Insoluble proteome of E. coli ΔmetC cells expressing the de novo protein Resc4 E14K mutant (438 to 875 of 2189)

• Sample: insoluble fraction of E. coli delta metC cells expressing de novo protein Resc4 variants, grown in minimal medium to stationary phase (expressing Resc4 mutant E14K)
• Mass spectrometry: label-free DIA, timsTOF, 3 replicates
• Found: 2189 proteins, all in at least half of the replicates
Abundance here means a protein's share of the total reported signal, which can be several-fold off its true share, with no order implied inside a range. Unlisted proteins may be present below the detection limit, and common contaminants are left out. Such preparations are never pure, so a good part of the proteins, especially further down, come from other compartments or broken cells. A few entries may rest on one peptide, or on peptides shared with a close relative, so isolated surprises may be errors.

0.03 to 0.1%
Gene name	Protein	Usual location
alaS	Alanine--tRNA ligase	cytoplasm
argB	Acetylglutamate kinase	cytoplasm
argT	Lysine/arginine/ornithine-binding periplasmic protein	periplasm
aroB	3-dehydroquinate synthase	cytoplasm
aroC	Chorismate synthase	
aroG	Phospho-2-dehydro-3-deoxyheptonate aldolase, Phe-sensitive	
atpE	ATP synthase subunit c	cell inner membrane
bamC	Outer membrane protein assembly factor BamC	cell outer membrane
bhsA	Multiple stress resistance protein BhsA	cell outer membrane
clpB	Chaperone protein ClpB	cytoplasm
creA	Protein CreA	
cysH	Phosphoadenosine 5'-phosphosulfate reductase	cytoplasm
cysQ	3'(2'),5'-bisphosphate nucleotidase CysQ	cell inner membrane
darP	Dual-action ribosomal maturation protein DarP	cytoplasm
dedD	Cell division protein DedD	cell inner membrane
deoD	Purine nucleoside phosphorylase DeoD-type	
dkgA	Methylglyoxal reductase DkgA	cytoplasm
dppF	Dipeptide transport ATP-binding protein DppF	cell inner membrane
dsbA	Thiol:disulfide interchange protein DsbA	periplasm
dut	Deoxyuridine 5'-triphosphate nucleotidohydrolase	cytoplasm
efeO	Iron uptake system component EfeO	periplasm
efp	Elongation factor P	cytoplasm
elbB	Glyoxalase ElbB	
entA	2,3-dihydro-2,3-dihydroxybenzoate dehydrogenase	
erfK	Probable L,D-transpeptidase ErfK/SrfK	periplasm
fruB	Multiphosphoryl transfer protein	cytoplasm
ftnA	Bacterial non-heme ferritin	cytoplasm
ftsE	Cell division ATP-binding protein FtsE	cell inner membrane
ftsY	Signal recognition particle receptor FtsY	cell inner membrane and cytoplasm
gatA	PTS system galactitol-specific EIIA component	cytoplasm
gatY	D-tagatose-1,6-bisphosphate aldolase subunit GatY	
glmM	Phosphoglucosamine mutase	
gloA	Lactoylglutathione lyase	
gmk	Guanylate kinase	cytoplasm
grcA	Autonomous glycyl radical cofactor	
gstA	Glutathione S-transferase GstA	cytoplasm
hflC	Modulator of FtsH protease HflC	cell inner membrane
hisA	1-(5-phosphoribosyl)-5-[(5-phosphoribosylamino)methylideneamino] imidazole-4-carboxamide isomerase	cytoplasm
hslU	ATP-dependent protease ATPase subunit HslU	cytoplasm
hslV	ATP-dependent protease subunit HslV	cytoplasm
hxpB	Hexitol phosphatase B	
iaaA	Isoaspartyl peptidase	
ibpB	Small heat shock protein IbpB	cytoplasm
ilvC	Ketol-acid reductoisomerase (NADP(+))	cytoplasm
infB	Translation initiation factor IF-2	cytoplasm
kdsB	3-deoxy-manno-octulosonate cytidylyltransferase	cytoplasm
leuC	3-isopropylmalate dehydratase large subunit	
lexA	LexA repressor	
livG	High-affinity branched-chain amino acid transport ATP-binding protein LivG	
livK	Leucine-specific-binding protein	periplasm
ltaE	Low specificity L-threonine aldolase	
minE	Cell division topological specificity factor	
mlaD	Intermembrane phospholipid transport system binding protein MlaD	cell inner membrane
moaC	Cyclic pyranopterin monophosphate synthase	
mraZ	Transcriptional regulator MraZ	cytoplasm and nucleoid
msbA	ATP-dependent lipid A-core flippase	cell inner membrane
msyB	Acidic protein MsyB	
mug	G/U mismatch-specific DNA glycosylase	cytoplasm
murG	UDP-N-acetylglucosamine--N-acetylmuramyl-(pentapeptide) pyrophosphoryl-undecaprenol N-acetylglucosamine transferase	cell inner membrane
narL	Nitrate/nitrite response regulator protein NarL	
ndh	Type II NADH:quinone oxidoreductase	cell inner membrane
nudE	ADP compounds hydrolase NudE	
nuoC	NADH-quinone oxidoreductase subunit C/D	cytoplasm and cell inner membrane
nuoF	NADH-quinone oxidoreductase subunit F	
nuoG	NADH-quinone oxidoreductase subunit G	cytoplasm and cell inner membrane
nusB	Transcription antitermination protein NusB	
oppD	Oligopeptide transport ATP-binding protein OppD	cell inner membrane
panB	3-methyl-2-oxobutanoate hydroxymethyltransferase	cytoplasm
pepD	Cytosol non-specific dipeptidase	
pliG	Inhibitor of g-type lysozyme	periplasm
psd	Phosphatidylserine decarboxylase proenzyme	cell membrane
pspC	Phage shock protein C	cell inner membrane
pta	Phosphate acetyltransferase	cytoplasm
purR	HTH-type transcriptional repressor PurR	
raiA	Ribosome-associated inhibitor A	
rcsB	Transcriptional regulatory protein RcsB	
rdgB	dITP/XTP pyrophosphatase	
recA	Protein RecA	cytoplasm
rimP	Ribosome maturation factor RimP	cytoplasm
rnc	Ribonuclease 3	cytoplasm
rpmF	Large ribosomal subunit protein bL32	
rpmJ	Large ribosomal subunit protein bL36A	
rpoC	DNA-directed RNA polymerase subunit beta'	
rseB	Sigma-E factor regulatory protein RseB	periplasm
rsmH	Ribosomal RNA small subunit methyltransferase H	cytoplasm
rsuA	Ribosomal small subunit pseudouridine synthase A	
secA	Protein translocase subunit SecA	cell inner membrane and cytoplasm
seqA	Negative modulator of initiation of replication	cytoplasm
serS	Serine--tRNA ligase	cytoplasm
slyA	Transcriptional regulator SlyA	
sppA	Protease 4	cell inner membrane
tas	Protein tas	
tcyN	L-cystine transport system ATP-binding protein TcyN	cell inner membrane
tdcF	Putative reactive intermediate deaminase TdcF	
thiB	Thiamine-binding periplasmic protein	periplasm
thiF	Sulfur carrier protein ThiS adenylyltransferase	
thiG	Thiazole synthase	cytoplasm
thrC	Threonine synthase	
tmaR	Pole-localizer protein TmaR	cytoplasm
trpB	Tryptophan synthase beta chain	
trxB	Thioredoxin reductase	cytoplasm
tyrS	Tyrosine--tRNA ligase	cytoplasm
ubiE	Ubiquinone/menaquinone biosynthesis C-methyltransferase UbiE	cytoplasm
ushA	Protein UshA	periplasm
yajO	1-deoxyxylulose-5-phosphate synthase YajO	
ybaB	Nucleoid-associated protein YbaB	cytoplasm and nucleoid
ybeZ	PhoH-like protein	cytoplasm
ycdX	Probable phosphatase YcdX	
yceD	Large ribosomal RNA subunit accumulation protein YceD	
ydiJ	D-2-hydroxyglutarate dehydrogenase	
yeeZ	Protein YeeZ	
yfiF	Uncharacterized tRNA/rRNA methyltransferase YfiF	
yggE	Uncharacterized protein YggE	
yiaF	Uncharacterized protein YiaF	
yicC	Endoribonuclease YicC	
ykgM	Large ribosomal subunit protein bL31B	
ymdB	O-acetyl-ADP-ribose deacetylase	
ynhG	Probable L,D-transpeptidase YnhG	periplasm
yqfB	N(4)-acetylcytidine amidohydrolase	
ytfB	Cell division protein YtfB	cell inner membrane
znuC	Zinc import ATP-binding protein ZnuC	cell inner membrane
zwf	Glucose-6-phosphate 1-dehydrogenase	

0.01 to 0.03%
Symbol	Protein	Usual location
accC	Biotin carboxylase	
aceB	Malate synthase A	cytoplasm
acnB	Aconitate hydratase B	
acuI	Probable acrylyl-CoA reductase AcuI	cytoplasm
add	Adenosine deaminase	
agaR	Putative aga operon transcriptional repressor	
agp	Glucose-1-phosphatase	periplasm
aldA	Lactaldehyde dehydrogenase	
allR	HTH-type transcriptional repressor AllR	
ansA	L-asparaginase 1	cytoplasm
ansB	L-asparaginase 2	periplasm
argC	N-acetyl-gamma-glutamyl-phosphate reductase	cytoplasm
argD	Acetylornithine/succinyldiaminopimelate aminotransferase	cytoplasm
argH	Argininosuccinate lyase	cytoplasm
argI	Ornithine carbamoyltransferase subunit I	cytoplasm
argP	HTH-type transcriptional regulator ArgP	
argS	Arginine--tRNA ligase	cytoplasm
aroA	3-phosphoshikimate 1-carboxyvinyltransferase	cytoplasm
aroE	Shikimate dehydrogenase (NADP(+))	
artI	Putative ABC transporter arginine-binding protein 2	periplasm
artP	Arginine transport ATP-binding protein ArtP	cell inner membrane
asmA	Protein AsmA	cell inner membrane
aspS	Aspartate--tRNA ligase	cytoplasm
atpC	ATP synthase epsilon chain	cell inner membrane
bamE	Outer membrane protein assembly factor BamE	cell outer membrane
bglX	Periplasmic beta-glucosidase	periplasm
bioD1	ATP-dependent dethiobiotin synthetase BioD 1	cytoplasm
btuB	Vitamin B12 transporter BtuB	cell outer membrane
btuR	Corrinoid adenosyltransferase	cytoplasm
carB	Carbamoyl phosphate synthase large chain	
chrR	Quinone reductase	
clpA	ATP-dependent Clp protease ATP-binding subunit ClpA	
cmk	Cytidylate kinase	cytoplasm
codA	Cytosine deaminase	
corA	Magnesium transport protein CorA	cell inner membrane
cpoB	Cell division coordinator CpoB	periplasm
cspE	Cold shock-like protein CspE	cytoplasm
cutC	PF03932 family protein CutC	cytoplasm
cydA	Cytochrome bd-I ubiquinol oxidase subunit 1	cell inner membrane
cyoA	Cytochrome bo(3) ubiquinol oxidase subunit 2	cell inner membrane
cysB	HTH-type transcriptional regulator CysB	cytoplasm
cysD	Sulfate adenylyltransferase subunit 2	
cysI	Sulfite reductase [NADPH] hemoprotein beta-component	
cysJ	Sulfite reductase [NADPH] flavoprotein alpha-component	
cysM	Cysteine synthase B	
cysS	Cysteine--tRNA ligase	cytoplasm
dacB	D-alanyl-D-alanine carboxypeptidase DacB	periplasm
dadX	Alanine racemase, catabolic	
dcyD	D-cysteine desulfhydrase	
ddlA	D-alanine--D-alanine ligase A	cytoplasm
ddlB	D-alanine--D-alanine ligase B	cytoplasm
def	Peptide deformylase	
deoB	Phosphopentomutase	cytoplasm
der	GTPase Der	
dhaL	PEP-dependent dihydroxyacetone kinase, ADP-binding subunit DhaL	cytoplasm
dnaB	Replicative DNA helicase DnaB	
dppD	Dipeptide transport ATP-binding protein DppD	cell inner membrane
dtd	D-aminoacyl-tRNA deacylase	cytoplasm
entH	Proofreading thioesterase EntH	cytoplasm
envC	Murein hydrolase activator EnvC	periplasm
erpA	Iron-sulfur cluster insertion protein ErpA	
ettA	Energy-dependent translational throttle protein EttA	cytoplasm
exbD	Biopolymer transport protein ExbD	cell inner membrane
fepB	Ferric enterobactin-binding periplasmic protein FepB	periplasm
fepC	Ferric enterobactin transport ATP-binding protein FepC	cell inner membrane
fetA	Probable iron export ATP-binding protein FetA	cell inner membrane
fhuA	Ferrichrome outer membrane transporter/phage receptor	cell outer membrane
fhuE	Hydroxamate siderophore receptor FhuE	cell outer membrane
fic	Probable protein adenylyltransferase Fic	
fimC	Chaperone protein FimC	periplasm
fkpB	FKBP-type 16 kDa peptidyl-prolyl cis-trans isomerase	
fldA	Flavodoxin 1	
fliC	Flagellin	secreted and bacterial flagellum
fmt	Methionyl-tRNA formyltransferase	
folA	Dihydrofolate reductase	
folD	Bifunctional protein FolD	
fpr	Flavodoxin/ferredoxin--NADP reductase	cytoplasm
frdA	Fumarate reductase flavoprotein subunit	cell inner membrane
fre	NAD(P)H-flavin reductase	
frmR	Transcriptional repressor FrmR	cytoplasm
fruA	PTS system fructose-specific EIIB'BC component	cell inner membrane
fumC	Fumarate hydratase class II	cytoplasm
gabT	4-aminobutyrate aminotransferase GabT	
galM	Aldose 1-epimerase	cytoplasm
gatD	Galactitol 1-phosphate 5-dehydrogenase	
gcd	Quinoprotein glucose dehydrogenase	cell inner membrane
glgA	Glycogen synthase	
glmU	Bifunctional protein GlmU	cytoplasm
glnS	Glutamine--tRNA ligase	cytoplasm
glpK	Glycerol kinase	
glpQ	Glycerophosphodiester phosphodiesterase, periplasmic	periplasm
gltX	Glutamate--tRNA ligase	cytoplasm
glyQ	Glycine--tRNA ligase alpha subunit	cytoplasm
glyS	Glycine--tRNA ligase beta subunit	cytoplasm
gor	Glutathione reductase	cytoplasm
gshB	Glutathione synthetase	
guaA	GMP synthase [glutamine-hydrolyzing]	
guaC	GMP reductase	
hcxA	Hydroxycarboxylate dehydrogenase A	
hemC	Porphobilinogen deaminase	
hemG	Protoporphyrinogen IX dehydrogenase [quinone]	cell inner membrane
hemL	Glutamate-1-semialdehyde 2,1-aminomutase	cytoplasm
hflD	High frequency lysogenization protein HflD	cytoplasm and cell inner membrane
hfq	RNA-binding protein Hfq	cytoplasm
hisI	Histidine biosynthesis bifunctional protein HisIE	cytoplasm
hisP	Histidine/lysine/arginine/ornithine transport ATP-binding protein HisP	cell inner membrane
hisS	Histidine--tRNA ligase	cytoplasm
hldE	Bifunctional protein HldE	
hmp	Flavohemoprotein	cytoplasm
hpt	Hypoxanthine phosphoribosyltransferase	cytoplasm
hslO	33 kDa chaperonin	cytoplasm
htpX	Protease HtpX	cell inner membrane
ibaG	Acid stress protein IbaG	
ileS	Isoleucine--tRNA ligase	cytoplasm
ilvB	Acetolactate synthase isozyme 1 large subunit	
insJ	Insertion element IS150 protein InsJ	
iscA	Iron-binding protein IscA	
ispA	Farnesyl diphosphate synthase	cytoplasm
ispG	4-hydroxy-3-methylbut-2-en-1-yl diphosphate synthase (flavodoxin)	
kdgR	HTH-type transcriptional regulator KdgR	cytoplasm
ldhA	D-lactate dehydrogenase	
lepA	Elongation factor 4	cell inner membrane
letB	Lipophilic envelope-spanning tunnel protein B	cell inner membrane
leuS	Leucine--tRNA ligase	cytoplasm
lipA	Lipoyl synthase	cytoplasm
lldD	L-lactate dehydrogenase	cell inner membrane
lolA	Outer-membrane lipoprotein carrier protein	periplasm
lolB	Outer-membrane lipoprotein LolB	cell outer membrane
lon	Lon protease	cytoplasm
lpoB	Penicillin-binding protein activator LpoB	cell outer membrane
lptD	LPS-assembly protein LptD	cell outer membrane
lpxD	UDP-3-O-(3-hydroxymyristoyl)glucosamine N-acyltransferase	
lysC	Lysine-sensitive aspartokinase 3	
macA	Macrolide export protein MacA	cell inner membrane
maeB	NADP-dependent malic enzyme	
map	Methionine aminopeptidase	
menB	1,4-dihydroxy-2-naphthoyl-CoA synthase	
metG	Methionine--tRNA ligase	cytoplasm
mgsA	Methylglyoxal synthase	cytoplasm
mlaA	Intermembrane phospholipid transport system lipoprotein MlaA	cell outer membrane
mlaC	Intermembrane phospholipid transport system binding protein MlaC	periplasm
mlaF	Intermembrane phospholipid transport system ATP-binding protein MlaF	cell inner membrane
mlc	DNA-binding transcriptional repressor Mlc	cytoplasm
mltA	Membrane-bound lytic murein transglycosylase A	cell outer membrane
mntR	Transcriptional regulator MntR	cytoplasm
mqo	Malate:quinone oxidoreductase	
mrcA	Penicillin-binding protein 1A	cell inner membrane
mscL	Large-conductance mechanosensitive channel	cell inner membrane
msrB	Peptide methionine sulfoxide reductase MsrB	
msrC	Free methionine-R-sulfoxide reductase	
mtlA	PTS system mannitol-specific EIICBA component	cell inner membrane
nadC	Nicotinate-nucleotide pyrophosphorylase [carboxylating]	
nagD	Ribonucleotide monophosphatase NagD	
nlpD	Murein hydrolase activator NlpD	cell inner membrane
nuoE	NADH-quinone oxidoreductase subunit E	
nuoI	NADH-quinone oxidoreductase subunit I	cell inner membrane
ompC	Outer membrane porin C	cell outer membrane
oppF	Oligopeptide transport ATP-binding protein OppF	cell inner membrane
orn	Oligoribonuclease	cytoplasm
panD	Aspartate 1-decarboxylase	cytoplasm
pdxB	Erythronate-4-phosphate dehydrogenase	cytoplasm
pdxI	Pyridoxine 4-dehydrogenase	
pdxK	Pyridoxine/pyridoxal/pyridoxamine kinase	
pepB	Peptidase B	cytoplasm
pepN	Aminopeptidase N	cell inner membrane
pepP	Xaa-Pro aminopeptidase	cytoplasm
pepQ	Xaa-Pro dipeptidase	
pepT	Peptidase T	cytoplasm
pfkB	ATP-dependent 6-phosphofructokinase isozyme 2	
pgi	Glucose-6-phosphate isomerase	cytoplasm
pgm	Phosphoglucomutase	cytoplasm
plsB	Glycerol-3-phosphate acyltransferase	cell inner membrane
pmbA	Metalloprotease PmbA	cytoplasm
pncC	Nicotinamide-nucleotide amidohydrolase PncC	
potG	Putrescine transport ATP-binding protein PotG	cell inner membrane
ppc	Phosphoenolpyruvate carboxylase	
ppiA	Peptidyl-prolyl cis-trans isomerase A	periplasm
ppsA	Phosphoenolpyruvate synthase	
prfB	Peptide chain release factor RF2	cytoplasm
prmA	Ribosomal protein L11 methyltransferase	cytoplasm
prmB	Ribosomal protein uL3 glutamine methyltransferase	
proB	Glutamate 5-kinase	cytoplasm
proC	Pyrroline-5-carboxylate reductase	cytoplasm
proP	Proline/betaine transporter	cell inner membrane
proQ	RNA chaperone ProQ	cytoplasm
proXp-y	Multifunctional Ser/Thr-tRNA deacylase ProXp-y	cytoplasm
pth	Peptidyl-tRNA hydrolase	cytoplasm
ptsN	Nitrogen regulatory protein	cytoplasm
purD	Phosphoribosylamine--glycine ligase	
purH	Bifunctional purine biosynthesis protein PurH	
purT	Formate-dependent phosphoribosylglycinamide formyltransferase	
purU	Formyltetrahydrofolate deformylase	
pyrD	Dihydroorotate dehydrogenase (quinone)	cell membrane
pyrF	Orotidine 5'-phosphate decarboxylase	
qmcA	Protein QmcA	cell inner membrane
qorB	Quinone oxidoreductase 2	
rcsF	Outer membrane lipoprotein RcsF	cell outer membrane
rdgC	Recombination-associated protein RdgC	cytoplasm and nucleoid
rfbA	Glucose-1-phosphate thymidylyltransferase 1	
rhlB	ATP-dependent RNA helicase RhlB	cytoplasm
ribA	GTP cyclohydrolase-2	
rimJ	[Ribosomal protein uS5]-alanine N-acetyltransferase	cytoplasm
rimM	Ribosome maturation factor RimM	cytoplasm
rlmB	23S rRNA (guanosine-2'-O-)-methyltransferase RlmB	cytoplasm
rlpA	Endolytic peptidoglycan transglycosylase RlpA	cell membrane
rnb	Exoribonuclease 2	cytoplasm
rodZ	Cytoskeleton protein RodZ	cell inner membrane
rsfS	Ribosomal silencing factor RsfS	cytoplasm
rstA	Transcriptional regulatory protein RstA	cytoplasm
rsxG	Ion-translocating oxidoreductase complex subunit G	cell inner membrane
sbp	Sulfate-binding protein	periplasm
smpB	SsrA-binding protein	cytoplasm
solA	N-methyl-L-tryptophan oxidase	
speA	Biosynthetic arginine decarboxylase	periplasm
speB	Agmatinase	
speD	S-adenosylmethionine decarboxylase proenzyme	
srmB	ATP-dependent RNA helicase SrmB	cytoplasm
sseA	3-mercaptopyruvate sulfurtransferase	cytoplasm
sspB	Stringent starvation protein B	
stpA	DNA-binding protein StpA	cytoplasm and nucleoid
sucA	2-oxoglutarate dehydrogenase E1 component	
sufE	Cysteine desulfuration protein SufE	cytoplasm
sufS	Cysteine desulfurase	cytoplasm
tcyP	L-cystine transporter TcyP	cell inner membrane
tehB	Tellurite methyltransferase	cytoplasm
tesA	Thioesterase 1/protease 1/lysophospholipase L1	periplasm
tesB	Acyl-CoA thioesterase 2	
thiC	Phosphomethylpyrimidine synthase	
thrS	Threonine--tRNA ligase	cytoplasm
tktA	Transketolase 1	
tktB	Transketolase 2	
tnaA	Tryptophanase	cytoplasm
topA	DNA topoisomerase 1	
trmJ	tRNA (cytidine/uridine-2'-O-)-methyltransferase TrmJ	cytoplasm
trpC	Tryptophan biosynthesis protein TrpCF	
trpE	Anthranilate synthase component 1	
trpGD	Bifunctional protein TrpGD	
trpS	Tryptophan--tRNA ligase	cytoplasm
truB	tRNA pseudouridine synthase B	
tsaE	tRNA threonylcarbamoyladenosine biosynthesis protein TsaE	cytoplasm
tyrB	Aromatic-amino-acid aminotransferase	cytoplasm
udk	Uridine kinase	cytoplasm
uhpA	Transcriptional regulatory protein UhpA	cytoplasm
usg	USG-1 protein	
uspE	Universal stress protein E	cytoplasm
valS	Valine--tRNA ligase	cytoplasm
wbbI	Beta-1,6-galactofuranosyltransferase WbbI	cytoplasm
wecG	UDP-N-acetyl-D-mannosaminuronic acid transferase	
xthA	Exodeoxyribonuclease III	
yaeP	UPF0253 protein YaeP	
yahO	Uncharacterized protein YahO	periplasm
yaiA	Uncharacterized protein YaiA	
yaiI	UPF0178 protein YaiI	
yajL	Protein/nucleic acid deglycase 3	
ybbA	Uncharacterized ABC transporter ATP-binding protein YbbA	
ybbO	Uncharacterized oxidoreductase YbbO	
ybcJ	Putative RNA-binding protein YbcJ	
ybhG	UPF0194 membrane protein YbhG	periplasm
ybiB	Uncharacterized protein YbiB	
ybiX	PKHD-type hydroxylase YbiX	
ybjP	Uncharacterized lipoprotein YbjP	cell membrane
ycaR	UPF0434 protein YcaR	
yccJ	Uncharacterized protein YccJ	
yccX	Acylphosphatase	
yceF	7-methyl-GTP pyrophosphatase	cytoplasm
yceH	UPF0502 protein YceH	
yciK	Uncharacterized oxidoreductase YciK	
yciN	Protein YciN	
yciT	Uncharacterized HTH-type transcriptional regulator YciT	
yciU	Putative double-stranded DNA mimic protein YciU	
yciZ	UPF0509 protein YciZ	
ydcF	Protein YdcF	
ydcY	Uncharacterized protein YdcY	
ydeJ	Protein YdeJ	
ydgJ	Uncharacterized oxidoreductase YdgJ	
ydhF	Oxidoreductase YdhF	
yeaD	Putative glucose-6-phosphate 1-epimerase	
yeaO	Uncharacterized protein YeaO	
yeaY	Uncharacterized lipoprotein YeaY	cell membrane
yebC	Probable transcriptional regulatory protein YebC	cytoplasm
yebE	Inner membrane protein YebE	cell inner membrane
yecA	Uncharacterized protein YecA	
yecJ	Uncharacterized protein YecJ	
yedF	Putative sulfur carrier protein YedF	
yeeN	Probable transcriptional regulatory protein YeeN	cytoplasm
yehZ	Glycine betaine-binding protein YehZ	periplasm
yfcG	Disulfide-bond oxidoreductase YfcG	
yfcH	Epimerase family protein YfcH	
yfcZ	UPF0381 protein YfcZ	
yfeY	Uncharacterized protein YfeY	
yffB	Protein YffB	
yfiH	Purine nucleoside phosphorylase YfiH	
ygeA	Broad specificity amino-acid racemase YgeA	
yggN	Uncharacterized protein YggN	
yggS	Pyridoxal phosphate homeostasis protein	
yghW	Uncharacterized protein YghW	
ygiM	Uncharacterized protein YgiM	membrane
yhaJ	Probable HTH-type transcriptional regulator YhaJ	
yhhX	Uncharacterized oxidoreductase YhhX	
yibF	Uncharacterized GST-like protein YibF	
yibN	Uncharacterized protein YibN	
yicH	AsmA family protein YicH	cell inner membrane
yidA	Sugar phosphatase YidA	
yidB	Uncharacterized protein YidB	
yidC	Membrane protein insertase YidC	cell inner membrane
yiiQ	Uncharacterized protein YiiQ	
yjdC	HTH-type transcriptional regulator YjdC	
yjdM	Protein YjdM	
yjdN	Protein YjdN	
ypfH	Esterase YpfH	
yqcA	Flavodoxin YqcA	
yqgE	UPF0301 protein YqgE	
yqhD	NADPH-dependent aldehyde reductase YqhD	
yraR	Putative NAD(P)-binding protein YraR	
yrdA	Protein YrdA	
yrdD	Uncharacterized protein YrdD	